ligA – DNA ligase, Pseudomonas entomophila [Q1ICK0]

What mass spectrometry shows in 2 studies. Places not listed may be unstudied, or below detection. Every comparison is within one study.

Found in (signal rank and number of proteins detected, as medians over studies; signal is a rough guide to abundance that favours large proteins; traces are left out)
- cultured cells  rank 700 of 3200 (1 study)
- gut (Drosophila melanogaster with Pseudomonas entomophila)  rank 2000 of 4900 (1 study)

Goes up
- dissected guts of adult male Drosophila melanogaster; P. entomophila infection (6 h) vs uninfected: quantified only in male 6 h infected (n=5)
- dissected guts of adult male Drosophila melanogaster; P. entomophila infection (16 h) vs uninfected: quantified only in male 16 h infected (n=5)
- dissected guts of adult female Drosophila melanogaster; P. entomophila infection (16 h) vs uninfected: quantified only in female 16 h infected (n=5)